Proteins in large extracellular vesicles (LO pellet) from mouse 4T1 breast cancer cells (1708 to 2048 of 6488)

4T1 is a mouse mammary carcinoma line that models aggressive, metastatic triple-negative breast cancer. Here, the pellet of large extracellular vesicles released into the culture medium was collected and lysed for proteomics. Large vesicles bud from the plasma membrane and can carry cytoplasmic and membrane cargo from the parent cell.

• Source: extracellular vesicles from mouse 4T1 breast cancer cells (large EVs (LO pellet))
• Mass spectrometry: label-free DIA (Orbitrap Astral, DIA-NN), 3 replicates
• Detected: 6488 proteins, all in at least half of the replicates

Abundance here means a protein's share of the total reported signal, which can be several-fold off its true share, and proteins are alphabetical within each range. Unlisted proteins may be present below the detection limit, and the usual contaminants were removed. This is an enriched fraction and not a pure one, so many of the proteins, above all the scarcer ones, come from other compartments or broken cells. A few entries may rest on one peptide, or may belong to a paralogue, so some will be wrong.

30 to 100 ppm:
Abcb10 [Q9JI39]; Abcg2 [Q7TMS5]; Abraxas2 [Q3TCJ1]; Acot9 [Q9R0X4]; Acp2 [P24638]; Acp6 [Q8BP40]; Actr10 [Q9QZB7]; Adam17 [Q9Z0F8]; Afg3l2 [Q8JZQ2]; Agk [Q9ESW4]; Agpat4 [Q8K4X7]; Aida [Q8C4Q6]; Aimp1 [P31230]; Aip [O08915].
Aldh18a1 [Q9Z110]; Anapc5 [Q8BTZ4]; Ap1m1 [P35585]; Araf [P04627]; Arhgef40 [Q3UPH7]; Arih1 [Q9Z1K5]; Arl2 [Q9D0J4]; Arl8a [Q8VEH3]; Atp13a3 [Q5XF89]; Atp6v0a2 [P15920]; Atp6v1c1 [Q9Z1G3]; B4galt1 [P15535]; Babam2 [Q8K3W0]; Bag3 [Q9JLV1].
Bcap29 [Q61334]; Btf3 [Q64152]; Camk2g [Q923T9]; Cbfb [Q08024]; Cbx3 [P23198]; Ccdc22 [Q9JIG7]; Cdc23 [Q8BGZ4]; Cdipt [Q8VDP6]; Cdk4 [P30285]; Cfap20 [Q8BTU1]; Cgn [P59242]; Chic2 [Q9D9G3]; Chm [Q9QXG2]; Chmp2b [Q8BJF9].
Clint1 [Q99KN9]; Cnot10 [Q8BH15]; Cog7 [Q3UM29]; Cog8 [Q9JJA2]; Commd10 [Q8JZY2]; Cpb2 [Q9JHH6]; Cpox [P36552]; Cpt1a [P97742]; Cryz [P47199]; Cryzl1 [Q921W4]; Csde1 [Q91W50]; Csk [P41241]; Csnk1a1 [Q8BK63]; Cst3 [P21460].
Ctdsp1 [P58466]; Ctsl [P06797]; Cul5 [Q9D5V5]; Cwc27 [Q3TKY6]; Cyp51a1 [Q8K0C4]; Dcaf8 [Q8N7N5]; Dcakd [Q8BHC4]; Dctn4 [Q8CBY8]; Ddr2 [Q62371]; Dhcr7 [O88455]; Dhodh [O35435]; Dhx30 [Q99PU8]; Dip2b [Q3UH60]; Dmxl1 [Q6PNC0].
Dnaja3 [Q99M87]; Dnajb11 [Q99KV1]; Dnajc7 [Q9QYI3]; Dnase1l1 [Q9D7J6]; Eci2 [Q9WUR2]; Ecpas [Q6PDI5]; Ei24 [Q61070]; Eif2b1 [Q99LC8]; Eif2b5 [Q8CHW4]; Eif4a2 [P10630]; Eif4g2 [Q62448]; Elmo3 [Q8BYZ7]; Emc3 [Q99KI3]; Emc7 [Q9EP72].
Eml4 [Q3UMY5]; Enpp1 [P06802]; Enpp4 [Q8BTJ4]; Epha1 [Q60750]; Eps15 [P42567]; Eps8 [Q08509]; Etfdh [Q921G7]; Ethe1 [Q9DCM0]; Exoc1 [Q8R3S6]; Exosc4 [Q921I9]; Fam3c [Q91VU0]; Fis1 [Q9CQ92]; Fmnl1 [Q9JL26]; Frmd6 [Q8C0V9].
Fzd2 [Q9JIP6]; Galnt7 [Q80VA0]; Gdpd1 [Q9CRY7]; Gfm1 [Q8K0D5]; Glrx [Q9QUH0]; Gns [Q8BFR4]; Golga4 [Q91VW5]; Gphn [Q8BUV3]; Grb2 [Q60631]; Grpel1 [Q99LP6]; Gsk3b [Q9WV60]; Gss [P51855]; Gtpbp1 [O08582]; Gusb [P12265].
Gyg1 [Q9R062]; Hectd1 [Q69ZR2]; Hexb [P20060]; Hnrnpul2 [Q00PI9]; Hook3 [Q8BUK6]; Hsd17b8 [P50171]; Hspa13 [Q8BM72]; Htt [P42859]; Idi1 [P58044]; Igf2bp2 [Q5SF07]; Igfbp7 [Q61581]; Inpp1 [P49442]; Inpp5a [Q7TNC9]; Kdsr [Q6GV12].
Kiaa0319l [Q8K135]; Kif3a [P28741]; Lad1 [P57016]; Lamc1 [P02468]; Lamtor2 [Q9JHS3]; Lancl1 [O89112]; Large2 [Q5XPT3]; Larp1 [Q6ZQ58]; Lgals3bp [Q07797]; Llgl1 [Q80Y17]; Llgl2 [Q3TJ91]; Lmf2 [Q8C3X8]; Lpcat1 [Q3TFD2]; Lrch1 [P62046].
Lsm12 [Q9D0R8]; Lsm7 [Q9CQQ8]; Lss [Q8BLN5]; Luc7l3 [Q5SUF2]; Macf1 [Q9QXZ0]; Man2a1 [P27046]; Man2b1 [O09159]; Manf [Q9CXI5]; Map3k20 [Q9ESL4]; Map4k4 [P97820]; Mapk3 [Q63844]; Mark2 [Q05512]; Mat2b [Q99LB6]; Mcm4 [P49717].
Mcm5 [P49718]; Me1 [P06801]; Mms22l [B1AUR6]; Mri1 [Q9CQT1]; Mrps16 [Q9CPX7]; Msh2 [P43247]; Msh6 [P54276]; Msto1 [Q2YDW2]; Mt-Cyb [P00158]; Mtnd1 [P03888]; Mtx1 [P47802]; Mtx2 [O88441]; Mydgf [Q9CPT4]; Myo7a [P97479].
Naa10 [Q9QY36]; Naga [Q9QWR8]; Nat10 [Q8K224]; Ndufa11 [Q9D8B4]; Ndufa12 [Q7TMF3]; Ndufb7 [Q9CR61]; Necap2 [Q9D1J1]; Nek7 [Q9ES74]; Nf1 [Q04690]; Nfib [P97863]; Nfix [P70257]; Nfkb2 [Q9WTK5]; Niban1 [Q3UW53]; Nisch [Q80TM9].
Nono [Q99K48]; Nop2 [Q922K7]; Nploc4 [P60670]; Nrp1 [P97333]; Nucb2 [P81117]; Oas1a [P11928]; Oas3 [Q8VI93]; Oasl1 [Q8VI94]; Oat [P29758]; Ociad1 [Q9CRD0]; Oga [Q9EQQ9]; Osbp [Q3B7Z2]; Osbpl9 [A2A8Z1]; Oxct1 [Q9D0K2].
Pacs1 [Q8K212]; Paip1 [Q8VE62]; Pak1 [O88643]; Paox [Q8C0L6]; Papss1 [Q60967]; Pcolce [Q61398]; Pdcd4 [Q61823]; Pdcd5 [P56812]; Pdk3 [Q922H2]; Pdpk1 [Q9Z2A0]; Pdxdc1 [Q99K01]; Pdxp [P60487]; Phf5a [P83870]; Piezo1 [E2JF22].
Pip4p1 [Q3TWL2]; Pitrm1 [Q8K411]; Plaa [P27612]; Plat [P11214]; Plbd2 [Q3TCN2]; Plcd1 [Q8R3B1]; Pld3 [O35405]; Plpp1 [Q61469]; Pmpca [Q9DC61]; Pnpla2 [Q8BJ56]; Polr2b [Q8CFI7]; Ppa2 [Q91VM9]; Ppme1 [Q8BVQ5]; Ppp3r1 [Q63810].
Ppp4c [P97470]; Prkcb [P68404]; Prps2 [Q9CS42]; Prrc1 [Q3UPH1]; Prss22 [Q9ER10]; Psen1 [P49769]; Psmb10 [O35955]; Psme4 [Q5SSW2]; Psmg1 [Q9JK23]; Puf60 [Q3UEB3]; Pus7 [Q91VU7]; Qsox1 [Q8BND5]; Qtrt1 [Q9JMA2]; Rab12 [P35283].
Rab13 [Q9DD03]; Rab9a [Q9R0M6]; Rap1gds1 [E9Q912]; Rapgef2 [Q8CHG7]; Rb1cc1 [Q9ESK9]; Rbm47 [Q91WT8]; Rhbdf2 [Q80WQ6]; Rhod [P97348]; Rhog [P84096]; RO60 [O08848]; Rock1 [P70335]; Rps24 [P62849]; Rrm1 [P07742]; Rrp1 [P56183].
Rsu1 [Q01730]; Rwdd1 [Q9CQK7]; Sae1 [Q9R1T2]; Scamp2 [Q9ERN0]; Scin [Q60604]; Scrib [Q80U72]; Sec13 [Q9D1M0]; Sec24a [Q3U2P1]; Sec62 [Q8BU14]; Selenot [P62342]; Sf1 [Q64213]; Sf3a1 [Q8K4Z5]; Sf3a3 [Q9D554]; Sf3b4 [Q8QZY9].
Sfxn2 [Q925N2]; Sgpl1 [Q8R0X7]; Sh3kbp1 [Q8R550]; Shcbp1 [Q9Z179]; Sidt2 [Q8CIF6]; Skic3 [F8VPK0]; Slc20a1 [Q61609]; Slc38a1 [Q8K2P7]; Slc39a6 [Q8C145]; Slmap [Q3URD3]; Smad3 [Q8BUN5]; Smc2 [Q8CG48]; Smc3 [Q9CW03]; Smcr8 [Q3UMB5].
Snap23 [O09044]; Snrnp40 [Q6PE01]; Snu13 [Q9D0T1]; Snx12 [O70493]; Spag9 [Q58A65]; Spint1 [Q9R097]; Spp1 [P10923]; Sptlc2 [P97363]; Srrt [Q99MR6]; Stambpl1 [Q76N33]; Stard3nl [Q9DCI3]; Steap4 [Q923B6]; Stt3b [Q3TDQ1]; Stub1 [Q9WUD1].
Suclg1 [Q9WUM5]; Sugt1 [Q9CX34]; Syne2 [Q6ZWQ0]; Syngr2 [O55101]; Taok1 [Q5F2E8]; Taok3 [Q8BYC6]; Tbcb [Q9D1E6]; Tex264 [E9Q137]; Thoc2 [B1AZI6]; Timm8a1 [Q9WVA2]; Tln2 [Q71LX4]; Tmem214 [Q8BM55]; Tmem63a [Q91YT8]; Tmem63b [Q3TWI9].
Tmtc3 [Q8BRH0]; Tmx4 [Q8C0L0]; Tnfrsf22 [Q9ER62]; Tnpo2 [Q99LG2]; Tom1l1 [Q923U0]; Tpr [F6ZDS4]; Trim28 [Q62318]; Trip13 [Q3UA06]; Trmt112 [Q9DCG9]; Tspo [P50637]; Ttc1 [Q91Z38]; Tubgcp2 [Q921G8]; Tubgcp3 [P58854]; Txndc12 [Q9CQU0].
Ube2e3 [P52483]; Ubl4a [P21126]; Ubxn1 [Q922Y1]; Uckl1 [Q91YL3]; Unc80 [Q8BLN6]; Usp15 [Q8R5H1]; Usp46 [P62069]; Utp15 [Q8C7V3]; Vamp8 [O70404]; Vps13a [Q5H8C4]; Vps26b [Q8C0E2]; Vsx1 [Q91V10]; Wdr45 [Q91VM3]; Wdr48 [Q8BH57].
Wdr6 [Q99ME2]; Wwp2 [Q9DBH0]; Xrn2 [Q9DBR1]; Ykt6 [Q9CQW1]; Zc3hav1 [Q3UPF5].